Galactose versus glucose as carbon source in Streptococcus pneumoniae strain 4496

Pneumococci were grown in the chemically defined medium RPMI with either 0.5% galactose or 0.5% glucose and harvested at the same optical density. Glucose is the preferred sugar and represses alternative sugar pathways through carbon catabolite control. Galactose is used through the Leloir pathway and the tagatose-6-phosphate pathway encoded by the lac operon.

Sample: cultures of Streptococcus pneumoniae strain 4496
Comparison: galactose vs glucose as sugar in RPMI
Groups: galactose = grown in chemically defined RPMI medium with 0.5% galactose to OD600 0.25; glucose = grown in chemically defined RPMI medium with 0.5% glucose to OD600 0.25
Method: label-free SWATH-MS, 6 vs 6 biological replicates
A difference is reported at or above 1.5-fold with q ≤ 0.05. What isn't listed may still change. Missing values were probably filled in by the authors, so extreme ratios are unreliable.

Of 973 proteins tested, 17 were higher and 12 lower in “galactose” than in “glucose”.

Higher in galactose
id	name	factor	consistent_replicates	q
WP_000057003.1	galactokinase	8.8-fold	6/6	3e-05
WP_000176987.1	UDP-glucose--hexose-1-phosphate uridylyltransferase	6.3-fold	6/6	5e-08
WP_000029272.1	galactose-6-phosphate isomerase subunit LacA	5.6-fold	6/6	2e-05
WP_127820776.1	tagatose-6-phosphate kinase	4.5-fold	6/6	0.0001
WP_001229115.1	tagatose-bisphosphate aldolase	4.4-fold	6/6	6e-06
lacB	Galactose-6-phosphate isomerase subunit LacB	4.2-fold	6/6	0.0007
WP_000212522.1	LacI family DNA-binding transcriptional regulator	3-fold	6/6	0.0003
WP_000260640.1	formate C-acetyltransferase	2.6-fold	6/6	0.0007
WP_000649200.1	alcohol dehydrogenase AdhP	2.5-fold	6/6	0.0007
WP_127820744.1	DUF4982 domain-containing protein	2.4-fold	6/6	0.03
WP_127820709.1	PTS mannose transporter subunit IIAB	2-fold	6/6	0.01
WP_001156537.1	UDP-glucose 4-epimerase GalE	1.9-fold	6/6	0.004
WP_000051195.1	CsbD family protein	1.8-fold	6/6	0.04
WP_000917601.1	DeoR/GlpR transcriptional regulator	1.7-fold	6/6	0.04
WP_000167765.1	acetate kinase	1.7-fold	6/6	0.03
WP_000136861.1	PTS mannose/fructose/sorbose transporter family subunit IID	1.6-fold	6/6	0.01
WP_000599104.1	ribosome-associated translation inhibitor RaiA	1.6-fold	6/6	0.01

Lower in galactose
gene_or_accession	name	factor	consistent_replicates	q
WP_000199369.1	NADP-dependent glyceraldehyde-3-phosphate dehydrogenase	4-fold	6/6	0.0007
WP_050975290.1	response regulator transcription factor	2.7-fold	6/6	0.007
WP_001844574.1	phosphoribosylaminoimidazolesuccinocarboxamide synthase	2.4-fold	6/6	0.0001
purM	Phosphoribosylformylglycinamidine cyclo-ligase	2.2-fold	6/6	0.01
WP_127820692.1	phosphoribosylformylglycinamidine synthase	2.1-fold	6/6	0.001
WP_050104093.1	adenylosuccinate lyase	2.1-fold	6/6	0.002
WP_000220627.1	amidophosphoribosyltransferase	2.1-fold	6/6	0.0009
xpt	Xanthine phosphoribosyltransferase	2-fold	6/6	0.04
WP_000805599.1	5-(carboxyamino)imidazole ribonucleotide mutase	1.9-fold	6/6	0.01
WP_000167081.1	bifunctional phosphoribosylaminoimidazolecarboxamide formyltransferase/IMP cyclohydrolase	1.9-fold	6/6	0.01
WP_000842588.1	peptide ABC transporter substrate-binding protein	1.8-fold	6/6	0.004
WP_000671133.1	DEAD/DEAH box helicase	1.6-fold	6/6	0.004

Enzymes of both galactose routes are higher on galactose: galactokinase, galactose-1-phosphate uridylyltransferase and GalE (Leloir), and LacA, LacB, tagatose-6-phosphate kinase and tagatose-bisphosphate aldolase (tagatose pathway). Formate C-acetyltransferase and AdhP also rise, consistent with a shift towards mixed-acid fermentation on the less preferred sugar. On glucose, several de novo purine synthesis enzymes (PurC, PurM, PurL, PurB, PurF, PurE) are higher.